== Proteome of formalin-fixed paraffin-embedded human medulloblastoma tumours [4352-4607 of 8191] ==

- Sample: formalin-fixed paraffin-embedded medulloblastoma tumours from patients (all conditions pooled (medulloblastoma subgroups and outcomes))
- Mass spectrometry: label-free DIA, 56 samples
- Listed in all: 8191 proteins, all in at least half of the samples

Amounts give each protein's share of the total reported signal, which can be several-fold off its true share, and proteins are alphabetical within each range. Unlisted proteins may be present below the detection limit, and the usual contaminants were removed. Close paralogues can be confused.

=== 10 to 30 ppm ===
- ABCB10 [Q9NRK6]
- ABR [Q12979]
- ACTN2 [P35609]
- ACTR3B [Q9P1U1]
- ACTR8 [Q9H981]
- ADPGK [Q9BRR6]
- AFG2B [Q9BVQ7]
- AKAP1 [Q92667]
- ALG1 [Q9BT22]
- ALPL [P05186]
- APOL1 [O14791]
- ARHGEF6 [Q15052]
- ARHGEF9 [O43307]
- ARL14EP [Q8N8R7]
- ARL2BP [Q9Y2Y0]
- ATG16L1 [Q676U5]
- ATRN [O75882]
- BIRC6 [Q9NR09]
- BRF1 [Q92994]
- C8A [P07357]
- C8G [P07360]
- CAMK1 [Q14012]
- CAVIN3 [Q969G5]
- CBFA2T2 [O43439]
- CBS [P35520]
- CBX2 [Q14781]
- CDC27 [P30260]
- CDC42EP1 [Q00587]
- CDKN1B [P46527]
- CEBPZ [Q03701]
- CHML [P26374]
- CIAO1 [O76071]
- CIT [O14578]
- CNPY4 [Q8N129]
- COA7 [Q96BR5]
- COQ7 [Q99807]
- CPB2 [Q96IY4]
- CPNE6 [O95741]
- CRIPT [Q9P021]
- CSNK1D [P48730]
- CSNK1G1 [Q9HCP0]
- CTHRC1 [Q96CG8]
- CTIF [O43310]
- CTU2 [Q2VPK5]
- DCAF11 [Q8TEB1]
- DCAF8 [Q5TAQ9]
- DCTD [P32321]
- DDRGK1 [Q96HY6]
- DDX20 [Q9UHI6]
- DENND5B [Q6ZUT9]
- DHRS1 [Q96LJ7]
- DPT [Q07507]
- DPY19L1 [Q2PZI1]
- DPYD [Q12882]
- DVL1 [O14640]
- EFS [O43281]
- EIF4ENIF1 [Q9NRA8]
- ELOA [Q14241]
- EPC2 [Q52LR7]
- EPDR1 [Q9UM22]
- EPS15 [P42566]
- ERCC1 [P07992]
- ERCC4 [Q92889]
- FAM177A1 [Q8N128]
- FARS2 [O95363]
- FBLN2 [P98095]
- FBXO30 [Q8TB52]
- FHL2 [Q14192]
- FNBP4 [Q8N3X1]
- FRZB [Q92765]
- FSD1 [Q9BTV5]
- FUT11 [Q495W5]
- GATC [O43716]
- GBP1 [P32455]
- GDPGP1 [Q6ZNW5]
- GEMIN4 [P57678]
- GFOD1 [Q9NXC2]
- GGACT [Q9BVM4]
- GNB3 [P16520]
- GOLM1 [Q8NBJ4]
- GRAMD4 [Q6IC98]
- GTF2IRD1 [Q9UHL9]
- HDAC4 [P56524]
- HID1 [Q8IV36]
- HIF1AN [Q9NWT6]
- HSD17B8 [Q92506]
- ING4 [Q9UNL4]
- INTS2 [Q9H0H0]
- ISCA1 [Q9BUE6]
- ITGA5 [P08648]
- ITPK1 [Q13572]
- JCAD [Q9P266]
- KCNB2 [Q92953]
- KDM2A [Q9Y2K7]
- KHDC4 [Q7Z7F0]
- KIF22 [Q14807]
- KPNA4 [O00629]
- KYAT1 [Q16773]
- KYAT3 [Q6YP21]
- LARP4B [Q92615]
- LATS1 [O95835]
- LCN2 [P80188]
- LIG4 [P49917]
- LPGAT1 [Q92604]
- LRCH2 [Q5VUJ6]
- LRFN3 [Q9BTN0]
- LRP8 [Q14114]
- MAK16 [Q9BXY0]
- MARK1 [Q9P0L2]
- MCF2L [O15068]
- MED16 [Q9Y2X0]
- MED25 [Q71SY5]
- MFF [Q9GZY8]
- MFGE8 [Q08431]
- MGAT1 [P26572]
- MIA2 [Q96PC5]
- MINDY1 [Q8N5J2]
- MKRN2 [Q9H000]
- MMRN2 [Q9H8L6]
- MPZL1 [O95297]
- MRPL50 [Q8N5N7]
- MRPS14 [O60783]
- MTHFSD [Q2M296]
- MTM1 [Q13496]
- MXRA8 [Q9BRK3]
- NAA30 [Q147X3]
- NACAD [O15069]
- NAGLU [P54802]
- NEU1 [Q99519]
- NFKB1 [P19838]
- NMNAT1 [Q9HAN9]
- NOC2L [Q9Y3T9]
- NPTX1 [Q15818]
- NQO2 [P16083]
- NR2F1 [P10589]
- NUDT2 [P50583]
- OARD1 [Q9Y530]
- ODF2 [Q5BJF6]
- ODR4 [Q5SWX8]
- ORC5 [O43913]
- PAK1IP1 [Q9NWT1]
- PALM2AKAP2 [Q9Y2D5]
- PAM16 [Q9Y3D7]
- PCBP4 [P57723]
- PDLIM2 [Q96JY6]
- PECAM1 [P16284]
- PEX1 [O43933]
- PEX11B [O96011]
- PGAP4 [Q9BRR3]
- PGGT1B [P53609]
- PHACTR4 [Q8IZ21]
- PHC1 [P78364]
- PHF10 [Q8WUB8]
- PHF12 [Q96QT6]
- PHF3 [Q92576]
- PHF8 [Q9UPP1]
- PHKB [Q93100]
- PICK1 [Q9NRD5]
- PIK3CA [P42336]
- PLCB1 [Q9NQ66]
- PLCB4 [Q15147]
- PMS2 [P54278]
- POFUT1 [Q9H488]
- POLR3K [Q9Y2Y1]
- POMGNT1 [Q8WZA1]
- POMT1 [Q9Y6A1]
- PPAN [Q9NQ55]
- PPP3R1 [P63098]
- PRC1 [O43663]
- PRCC [Q92733]
- PRDM8 [Q9NQV8]
- PRIM1 [P49642]
- PRPF18 [Q99633]
- PTPRG [P23470]
- PVR [P15151]
- PYCARD [Q9ULZ3]
- RAB3GAP1 [Q15042]
- RAI14 [Q9P0K7]
- RALB [P11234]
- RANBP9 [Q96S59]
- RAP2C [Q9Y3L5]
- RBM45 [Q8IUH3]
- RCOR1 [Q9UKL0]
- RENBP [P51606]
- RGS12 [O14924]
- RIF1 [Q5UIP0]
- RIGI [O95786]
- RILPL1 [Q5EBL4]
- RNPC3 [Q96LT9]
- RRAS2 [P62070]
- SAT2 [Q96F10]
- SCAF11 [Q99590]
- SCAMP1 [O15126]
- SCAMP2 [O15127]
- SDF4 [Q9BRK5]
- SEC14L2 [O76054]
- SF3B4 [Q15427]
- SH3PXD2A [Q5TCZ1]
- SLC1A3 [P43003]
- SLC1A4 [P43007]
- SLC25A10 [Q9UBX3]
- SLC35B2 [Q8TB61]
- SLC39A6 [Q13433]
- SMC5 [Q8IY18]
- SMPD1 [P17405]
- SNAP29 [O95721]
- SNF8 [Q96H20]
- SORCS2 [Q96PQ0]
- SORL1 [Q92673]
- SPTBN4 [Q9H254]
- SYP [P08247]
- TACO1 [Q9BSH4]
- TAF5 [Q15542]
- TAF7 [Q15545]
- TAX1BP1 [Q86VP1]
- THOC6 [Q86W42]
- THOC7 [Q6I9Y2]
- TIMM10B [Q9Y5J6]
- TK2 [O00142]
- TLK2 [Q86UE8]
- TMEM160 [Q9NX00]
- TMEM63B [Q5T3F8]
- TRAPPC10 [P48553]
- TRAPPC14 [Q8WVR3]
- TRIR [Q9BQ61]
- TSSC4 [Q9Y5U2]
- TUT1 [Q9H6E5]
- TXLNA [P40222]
- TXNDC9 [O14530]
- UBAC2 [Q8NBM4]
- UBE2L6 [O14933]
- UBR3 [Q6ZT12]
- UFSP2 [Q9NUQ7]
- URGCP [Q8TCY9]
- USF2 [Q15853]
- UTP4 [Q969X6]
- VPS37C [A5D8V6]
- VPS41 [P49754]
- VSNL1 [P62760]
- WAPL [Q7Z5K2]
- WDR46 [O15213]
- WDR75 [Q8IWA0]
- WFS1 [O76024]
- XIAP [P98170]
- XYLB [O75191]
- YTHDF1 [Q9BYJ9]
- ZER1 [Q7Z7L7]
- ZFYVE19 [Q96K21]
- ZIC2 [O95409]
- ZNF346 [Q9UL40]
- ZNF384 [Q8TF68]
- ZNF532 [Q9HCE3]
- ZNF609 [O15014]
- ZNF667 [Q5HYK9]
- ZNF687 [Q8N1G0]
- ZNF8 [P17098]